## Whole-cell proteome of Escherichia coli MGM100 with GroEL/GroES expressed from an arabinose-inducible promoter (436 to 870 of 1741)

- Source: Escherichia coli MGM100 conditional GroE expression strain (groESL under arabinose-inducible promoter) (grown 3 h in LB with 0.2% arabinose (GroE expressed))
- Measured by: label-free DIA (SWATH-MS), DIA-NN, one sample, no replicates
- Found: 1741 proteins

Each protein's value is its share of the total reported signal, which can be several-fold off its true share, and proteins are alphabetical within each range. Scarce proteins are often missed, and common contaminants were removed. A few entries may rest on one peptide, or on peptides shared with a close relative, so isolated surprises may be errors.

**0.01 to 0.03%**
aceB (Malate synthase A); acrB (Multidrug efflux pump subunit AcrB); add (Adenosine deaminase); aldA (Lactaldehyde dehydrogenase); araF (L-arabinose-binding periplasmic protein); aroB (3-dehydroquinate synthase); artI (Putative ABC transporter arginine-binding protein 2); asd (Aspartate-semialdehyde dehydrogenase); asnA (Aspartate--ammonia ligase); avtA (Valine--pyruvate aminotransferase); bamE (Outer membrane protein assembly factor BamE).
bglB (6-phospho-beta-glucosidase BglB); btuB (Vitamin B12 transporter BtuB); cheW (Chemotaxis protein CheW); chrR (Quinone reductase); clpA (ATP-dependent Clp protease ATP-binding subunit ClpA); cmk (Cytidylate kinase); cmoA (Carboxy-S-adenosyl-L-methionine synthase); cnoX (Chaperedoxin); codA (Cytosine deaminase); corA (Magnesium transport protein CorA); cpxR (Transcriptional regulatory protein CpxR).
cydB (Cytochrome bd-I ubiquinol oxidase subunit 2); cysB (HTH-type transcriptional regulator CysB); cysE (Serine acetyltransferase); dacC/dacA (D-alanyl-D-alanine carboxypeptidase DacC); dadA (D-amino acid dehydrogenase); damX (Cell division protein DamX); dapB (4-hydroxy-tetrahydrodipicolinate reductase); dcd (dCTP deaminase); dcp (Dipeptidyl carboxypeptidase); dcuA (C4-dicarboxylate transporter DcuA); ddlB (D-alanine--D-alanine ligase B).
deoA (Thymidine phosphorylase); dld (Quinone-dependent D-lactate dehydrogenase); dnaN (Beta sliding clamp); dolP (Outer membrane lipoprotein DolP); dut (Deoxyuridine 5'-triphosphate nucleotidohydrolase); dxs (1-deoxy-D-xylulose-5-phosphate synthase); eco (Ecotin); edd (Phosphogluconate dehydratase); engB (Probable GTP-binding protein EngB); era (GTPase Era); fdhE (Protein FdhE).
fdnG/fdoG (Formate dehydrogenase, nitrate-inducible, major subunit); fdnH/fdoH (Formate dehydrogenase, nitrate-inducible, iron-sulfur subunit); fdoH (Formate dehydrogenase-O iron-sulfur subunit); fdoI (Formate dehydrogenase, cytochrome b556(fdo) subunit); fdx (2Fe-2S ferredoxin); fecA (Fe(3+) dicitrate transport protein FecA); fhuA (Ferrichrome outer membrane transporter/phage receptor); fldA (Flavodoxin 1); fliL (Flagellar protein FliL); fliN (Flagellar motor switch protein FliN); fmt (Methionyl-tRNA formyltransferase).
folA (Dihydrofolate reductase); folC (Dihydrofolate synthase/folylpolyglutamate synthase); folE (GTP cyclohydrolase 1); folP (Dihydropteroate synthase); frmA (S-(hydroxymethyl)glutathione dehydrogenase); frsA (Esterase FrsA); fruA (PTS system fructose-specific EIIB'BC component); fruB (Multiphosphoryl transfer protein); fruK (1-phosphofructokinase); ftsY (Signal recognition particle receptor FtsY); galM (Aldose 1-epimerase).
gatD (Galactitol 1-phosphate 5-dehydrogenase); gatY (D-tagatose-1,6-bisphosphate aldolase subunit GatY); gcd (Quinoprotein glucose dehydrogenase); gcvT (Aminomethyltransferase); ghrB (Glyoxylate/hydroxypyruvate reductase B); glk (Glucokinase); glmU (Bifunctional protein GlmU); glnH (Glutamine-binding periplasmic protein); gloA (Lactoylglutathione lyase); gloC (Hydroxyacylglutathione hydrolase GloC); gmk (Guanylate kinase).
gnsA/gnsB (Protein GnsA); gnsB (Protein GnsB); gor (Glutathione reductase); gph (Phosphoglycolate phosphatase); gshA (Glutamate--cysteine ligase); gshB (Glutathione synthetase); guaC (GMP reductase); hemC (Porphobilinogen deaminase); hemX (Protein HemX); hemY (Protein HemY); hflD (High frequency lysogenization protein HflD).
hisB (Histidine biosynthesis bifunctional protein HisB); hisJ (Histidine-binding periplasmic protein); hmp (Flavohemoprotein); hpf (Ribosome hibernation promoting factor); hscA (Chaperone protein HscA); hscB (Co-chaperone protein HscB); hsdM (Type I restriction enzyme EcoKI methylase subunit); htpX (Protease HtpX); hxpB (Hexitol phosphatase B); ibaG (Acid stress protein IbaG); ibpA (Small heat shock protein IbpA).
ihfB (Integration host factor subunit beta); iscA (Iron-binding protein IscA); iscR (HTH-type transcriptional regulator IscR); ispA (Farnesyl diphosphate synthase); ispB (Octaprenyl diphosphate synthase); ispF (2-C-methyl-D-erythritol 2,4-cyclodiphosphate synthase); ispG (4-hydroxy-3-methylbut-2-en-1-yl diphosphate synthase (flavodoxin)); kbp (Potassium binding protein Kbp); kdgR (HTH-type transcriptional regulator KdgR); kdsC (3-deoxy-D-manno-octulosonate 8-phosphate phosphatase KdsC); lepB (Signal peptidase I).
ligA (DNA ligase); lldD (L-lactate dehydrogenase); lptA (Lipopolysaccharide export system protein LptA); lptB (Lipopolysaccharide export system ATP-binding protein LptB); lptD (LPS-assembly protein LptD); lptE (LPS-assembly lipoprotein LptE); lpxD (UDP-3-O-(3-hydroxymyristoyl)glucosamine N-acyltransferase); maeA (NAD-dependent malic enzyme); maeB (NADP-dependent malic enzyme); malK (Maltose/maltodextrin import ATP-binding protein MalK); malM (Maltose operon periplasmic protein).
malP (Maltodextrin phosphorylase); manA (Mannose-6-phosphate isomerase); manZ (PTS system mannose-specific EIID component); menB (1,4-dihydroxy-2-naphthoyl-CoA synthase); metJ (Met repressor); metL (Bifunctional aspartokinase/homoserine dehydrogenase 2); mglB (D-galactose/methyl-galactoside binding periplasmic protein MglB); mgtA (Magnesium-transporting ATPase, P-type 1); minE (Cell division topological specificity factor); mioC (Protein MioC); mlaB (Intermembrane phospholipid transport system binding protein MlaB).
mnmA (tRNA-specific 2-thiouridylase MnmA); mnmG (tRNA uridine 5-carboxymethylaminomethyl modification enzyme MnmG); moaB (Molybdenum cofactor biosynthesis protein B); moaD (Molybdopterin synthase sulfur carrier subunit); moeA (Molybdopterin molybdenumtransferase); mog (Molybdopterin adenylyltransferase); msbA (ATP-dependent lipid A-core flippase); msrC (Free methionine-R-sulfoxide reductase); mukB (Chromosome partition protein MukB); mukE (Chromosome partition protein MukE); murE (UDP-N-acetylmuramoyl-L-alanyl-D-glutamate--2,6-diaminopimelate ligase).
murI (Glutamate racemase); nadE (NH(3)-dependent NAD(+) synthetase); nagB (Glucosamine-6-phosphate deaminase); nagE (PTS system N-acetylglucosamine-specific EIICBA component); narL (Nitrate/nitrite response regulator protein NarL); nfsA (Oxygen-insensitive NADPH nitroreductase); nfsB (Oxygen-insensitive NAD(P)H nitroreductase); nlpD (Murein hydrolase activator NlpD); nrdB (Ribonucleoside-diphosphate reductase 1 subunit beta); nrdR (Transcriptional repressor NrdR); nuoA (NADH-quinone oxidoreductase subunit A).
nuoB (NADH-quinone oxidoreductase subunit B); nuoL (NADH-quinone oxidoreductase subunit L); nupC (Nucleoside permease NupC); obgE (GTPase ObgE/CgtA); orn (Oligoribonuclease); osmE (Osmotically-inducible putative lipoprotein OsmE); osmY (Osmotically-inducible protein Y); panC (Pantothenate synthetase); pcnB (Poly(A) polymerase I); pdxB (Erythronate-4-phosphate dehydrogenase); pdxH (Pyridoxine/pyridoxamine 5'-phosphate oxidase).
pdxY (Pyridoxal kinase PdxY); pepA (Cytosol aminopeptidase); pepP (Xaa-Pro aminopeptidase); pepQ (Xaa-Pro dipeptidase); pflA (Pyruvate formate-lyase 1-activating enzyme); pgl (6-phosphogluconolactonase); phoU (Phosphate-specific transport system accessory protein PhoU); plsC (1-acyl-sn-glycerol-3-phosphate acyltransferase); pmbA (Metalloprotease PmbA); pntA (NAD(P) transhydrogenase subunit alpha); pntB (NAD(P) transhydrogenase subunit beta).
polA (DNA polymerase I); potA (Spermidine/putrescine import ATP-binding protein PotA); ppnN (Pyrimidine/purine nucleotide 5'-monophosphate nucleosidase); prc (Tail-specific protease); prmA (Ribosomal protein L11 methyltransferase); prmB (Ribosomal protein uL3 glutamine methyltransferase); proA (Gamma-glutamyl phosphate reductase); proB (Glutamate 5-kinase); proC (Pyrroline-5-carboxylate reductase); proXp-y (Multifunctional Ser/Thr-tRNA deacylase ProXp-y); psd (Phosphatidylserine decarboxylase proenzyme).
pspA (Phage shock protein A); pssA (CDP-diacylglycerol--serine O-phosphatidyltransferase PssA); pstS (Phosphate-binding protein PstS); pth (Peptidyl-tRNA hydrolase); purC (Phosphoribosylaminoimidazole-succinocarboxamide synthase); purF (Amidophosphoribosyltransferase); purH (Bifunctional purine biosynthesis protein PurH); purM (Phosphoribosylformylglycinamidine cyclo-ligase); purT (Formate-dependent phosphoribosylglycinamide formyltransferase); purU (Formyltetrahydrofolate deformylase); pyrC (Dihydroorotase).
pyrD (Dihydroorotate dehydrogenase (quinone)); pyrF (Orotidine 5'-phosphate decarboxylase); queA (S-adenosylmethionine:tRNA ribosyltransferase-isomerase); queC (7-cyano-7-deazaguanine synthase); rcsB (Transcriptional regulatory protein RcsB); rdgB (dITP/XTP pyrophosphatase); rdgC (Recombination-associated protein RdgC); rfbC (dTDP-4-dehydrorhamnose 3,5-epimerase); rffG/rfbB (dTDP-glucose 4,6-dehydratase 2); rhlB (ATP-dependent RNA helicase RhlB); ribA (GTP cyclohydrolase-2).
ribB (3,4-dihydroxy-2-butanone 4-phosphate synthase); ribC (Riboflavin synthase); rimO (Ribosomal protein uS12 methylthiotransferase RimO); rimP (Ribosome maturation factor RimP); rlmE (Ribosomal RNA large subunit methyltransferase E); rlmI (Ribosomal RNA large subunit methyltransferase I); rlmL (Ribosomal RNA large subunit methyltransferase K/L); rluB (Ribosomal large subunit pseudouridine synthase B); rluC (Ribosomal large subunit pseudouridine synthase C); rluD (Ribosomal large subunit pseudouridine synthase D); rnc (Ribonuclease 3).
rnr (Ribonuclease R); rpe (Ribulose-phosphate 3-epimerase); rsfS (Ribosomal silencing factor RsfS); rsmB (Ribosomal RNA small subunit methyltransferase B); rsmC (Ribosomal RNA small subunit methyltransferase C); rsmH (Ribosomal RNA small subunit methyltransferase H); rsuA (Ribosomal small subunit pseudouridine synthase A); sdaC (Serine transporter SdaC); secE (Protein translocase subunit SecE); secG (Protein-export membrane protein SecG); selD (Selenide, water dikinase).
seqA (Negative modulator of initiation of replication); serC (Phosphoserine aminotransferase); sixA (Phosphohistidine phosphatase SixA); slyA (Transcriptional regulator SlyA); smpB (SsrA-binding protein); sohB (Probable protease SohB); solA (N-methyl-L-tryptophan oxidase); speE (Polyamine aminopropyltransferase); speG (Spermidine N(1)-acetyltransferase); srmB (ATP-dependent RNA helicase SrmB); sseA (3-mercaptopyruvate sulfurtransferase).
sspB (Stringent starvation protein B); tatE (Sec-independent protein translocase protein TatE); tcyJ (L-cystine-binding protein TcyJ); tcyP (L-cystine transporter TcyP); tgt (Queuine tRNA-ribosyltransferase); thrB (Homoserine kinase); thyA (Thymidylate synthase); tolQ (Tol-Pal system protein TolQ); topA (DNA topoisomerase 1); trhP (tRNA hydroxylation protein P); trkA (Trk system potassium uptake protein TrkA).
trkG/clpB (Trk system potassium uptake protein TrkG); trmD (tRNA (guanine-N(1)-)-methyltransferase); trmJ (tRNA (cytidine/uridine-2'-O-)-methyltransferase TrmJ); truB (tRNA pseudouridine synthase B); tsaB (tRNA threonylcarbamoyladenosine biosynthesis protein TsaB); tsaD (tRNA N6-adenosine threonylcarbamoyltransferase); tsr/tar/tap/… (Methyl-accepting chemotaxis protein I); tyrB (Aromatic-amino-acid aminotransferase); ubiE (Ubiquinone/menaquinone biosynthesis C-methyltransferase UbiE); ucpA (Oxidoreductase UcpA); usg (USG-1 protein).
uxuA (Mannonate dehydratase); wbbK (Putative glycosyltransferase WbbK); wecC (UDP-N-acetyl-D-mannosamine dehydrogenase); wzzE (ECA polysaccharide chain length modulation protein); xseB (Exodeoxyribonuclease 7 small subunit); xthA (Exodeoxyribonuclease III); yaeH (UPF0325 protein YaeH); yagU (Inner membrane protein YagU); ybaB (Nucleoid-associated protein YbaB); ybcJ (Putative RNA-binding protein YbcJ); ybgI (GTP cyclohydrolase 1 type 2 homolog).
ybhA (Pyridoxal phosphate phosphatase YbhA); ybhC (Putative acyl-CoA thioester hydrolase YbhC); ybiT (Probable ATP-binding protein YbiT); ybjN (Uncharacterized protein YbjN); ybjX (Uncharacterized protein YbjX); ycdX (Probable phosphatase YcdX); ycdY (Chaperone protein YcdY); yceH (UPF0502 protein YceH); ycfP (UPF0227 protein YcfP); yciN (Protein YciN); yciO (Uncharacterized protein YciO).
ydgA (Protein YdgA); ydgH (Protein YdgH); ydhF (Oxidoreductase YdhF); ydjA (Putative NAD(P)H nitroreductase YdjA); yecJ (Uncharacterized protein YecJ); yedD (Uncharacterized lipoprotein YedD); yeeN (Probable transcriptional regulatory protein YeeN); yeeZ (Protein YeeZ); yejL (UPF0352 protein YejL); yfcE (Phosphodiesterase YfcE); yfcL (Uncharacterized protein YfcL).
yfcZ (UPF0381 protein YfcZ); yfdH (Prophage bactoprenol glucosyl transferase homolog); yfeX (Dye-decolorizing peroxidase YfeX); yfgD (Uncharacterized protein YfgD); yfgM (Ancillary SecYEG translocon subunit); ygfB (UPF0149 protein YgfB); yggE (Uncharacterized protein YggE); yggL (Uncharacterized protein YggL); yggS (Pyridoxal phosphate homeostasis protein); yggT (Uncharacterized protein YggT); ygiN (Probable quinol monooxygenase YgiN).
yhbS (Uncharacterized N-acetyltransferase YhbS); yiaD (Probable lipoprotein YiaD); yiaF (Uncharacterized protein YiaF); yibL (Uncharacterized protein YibL); yicC (Endoribonuclease YicC); yidA (Sugar phosphatase YidA); yihI (Der GTPase-activating protein YihI); yjdM (Protein YjdM); yjiA (Zinc chaperone YjiA); ylaC (Inner membrane protein YlaC); yncE (Uncharacterized protein YncE).
yqcC (Uncharacterized protein YqcC); yqgE (UPF0301 protein YqgE); yqjD (Uncharacterized protein YqjD); yrdA (Protein YrdA); ytfP (Gamma-glutamylcyclotransferase family protein YtfP); zapA (Cell division protein ZapA); zapB (Cell division protein ZapB); zapD (Cell division protein ZapD).

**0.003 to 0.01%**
acnA (Aconitate hydratase A); allR (HTH-type transcriptional repressor AllR); atpB (ATP synthase subunit a); azoR (FMN-dependent NADH:quinone oxidoreductase); carB (Carbamoyl phosphate synthase large chain); cdh (CDP-diacylglycerol pyrophosphatase); coaBC (Coenzyme A biosynthesis bifunctional protein CoaBC); cpoB (Cell division coordinator CpoB); creA (Protein CreA); degQ (Periplasmic pH-dependent serine endoprotease DegQ); dhaL (PEP-dependent dihydroxyacetone kinase, ADP-binding subunit DhaL); dhaM (PEP-dependent dihydroxyacetone kinase, phosphoryl donor subunit DhaM); diaA (DnaA initiator-associating protein DiaA); dnaA (Chromosomal replication initiator protein DnaA); dnaB (Replicative DNA helicase DnaB); efeO (Iron uptake system component EfeO); emrA (Multidrug export protein EmrA); epmA (Elongation factor P--(R)-beta-lysine ligase).
exbB (Biopolymer transport protein ExbB); exbD (Biopolymer transport protein ExbD); fadR (Fatty acid metabolism regulator protein); frmR (Transcriptional repressor FrmR); glnP (Glutamine transport system permease protein GlnP); glpR (Glycerol-3-phosphate regulon repressor); gltD (Glutamate synthase [NADPH] small chain); gltI (Glutamate/aspartate import solute-binding protein); gmhB (D-glycero-beta-D-manno-heptose-1,7-bisphosphate 7-phosphatase); gpsA (Glycerol-3-phosphate dehydrogenase [NAD(P)+]); hflX (GTPase HflX); iadA (Isoaspartyl dipeptidase); ibpB (Small heat shock protein IbpB); lexA (LexA repressor); lolB (Outer-membrane lipoprotein LolB); lpoA (Penicillin-binding protein activator LpoA); lpxA (Acyl-[acyl-carrier-protein]--UDP-N-acetylglucosamine O-acyltransferase); lpxT (Lipid A 1-diphosphate synthase).
ltaE (Low specificity L-threonine aldolase); malQ (4-alpha-glucanotransferase); mfd (Transcription-repair-coupling factor); mgsA (Methylglyoxal synthase); mmuM (Homocysteine S-methyltransferase); mnmE (tRNA modification GTPase MnmE); moaC (Cyclic pyranopterin monophosphate synthase); moaE (Molybdopterin synthase catalytic subunit); mppA (Periplasmic murein peptide-binding protein MppA); mraY (Phospho-N-acetylmuramoyl-pentapeptide-transferase); mtlD (Mannitol-1-phosphate 5-dehydrogenase); murB (UDP-N-acetylenolpyruvoylglucosamine reductase); murF (UDP-N-acetylmuramoyl-tripeptide--D-alanyl-D-alanine ligase); murG (UDP-N-acetylglucosamine--N-acetylmuramyl-(pentapeptide) pyrophosphoryl-undecaprenol N-acetylglucosamine transferase); mutS (DNA mismatch repair protein MutS); nadC (Nicotinate-nucleotide pyrophosphorylase [carboxylating]); narP (Nitrate/nitrite response regulator protein NarP); nuoH (NADH-quinone oxidoreductase subunit H).
oppD (Oligopeptide transport ATP-binding protein OppD); oxyR (DNA-binding transcriptional dual regulator OxyR); ppiA (Peptidyl-prolyl cis-trans isomerase A); ppsA (Phosphoenolpyruvate synthase); prfA (Peptide chain release factor RF1); proP (Proline/betaine transporter); proW (Glycine betaine/proline betaine transport system permease protein ProW); pstB (Phosphate import ATP-binding protein PstB); pyrI (Aspartate carbamoyltransferase regulatory chain); queE (7-carboxy-7-deazaguanine synthase); rlmM (Ribosomal RNA large subunit methyltransferase M); roxA (Ribosomal protein uL16 3-hydroxylase); rraB (Regulator of ribonuclease activity B); rsmA (Ribosomal RNA small subunit methyltransferase A); rsmG (Ribosomal RNA small subunit methyltransferase G); rstA (Transcriptional regulatory protein RstA); sdhC (Succinate dehydrogenase cytochrome b556 subunit); sdhD (Succinate dehydrogenase hydrophobic membrane anchor subunit).
serA (D-3-phosphoglycerate dehydrogenase); slmA (Nucleoid occlusion factor SlmA); speD (S-adenosylmethionine decarboxylase proenzyme); sthA (Soluble pyridine nucleotide transhydrogenase); tabA (Toxin-antitoxin biofilm protein TabA); thiL (Thiamine-monophosphate kinase); truD (tRNA pseudouridine synthase D); tsaC (Threonylcarbamoyl-AMP synthase); tsuB (Putative sulfur carrier protein TsuB); tyrR (HTH-type transcriptional regulatory protein TyrR); ubiD (3-octaprenyl-4-hydroxybenzoate carboxy-lyase); ubiG (Ubiquinone biosynthesis O-methyltransferase); uspG (Universal stress protein UP12); uup (ATP-binding protein Uup); wecE (dTDP-4-amino-4,6-dideoxygalactose transaminase); ybaK (Cys-tRNA(Pro)/Cys-tRNA(Cys) deacylase YbaK); ybiB (Uncharacterized protein YbiB); ybjP (Uncharacterized lipoprotein YbjP).
yccF (Inner membrane protein YccF); yccU (Uncharacterized protein YccU); yceB (Uncharacterized lipoprotein YceB); ychN (Protein YchN); ydbK (Probable pyruvate-flavodoxin oxidoreductase); ydcY (Uncharacterized protein YdcY); yebG (Uncharacterized protein YebG); yecD (Isochorismatase family protein YecD); yejK (Nucleoid-associated protein YejK); yffB (Protein YffB); yghJ (Putative lipoprotein AcfD homolog); ygiF (Inorganic triphosphatase); ygiM (Uncharacterized protein YgiM); yheO (Uncharacterized protein YheO); yhhX (Uncharacterized oxidoreductase YhhX); yjbR (Uncharacterized protein YjbR); yqfB (N(4)-acetylcytidine amidohydrolase); yqjI (Transcriptional regulator YqjI).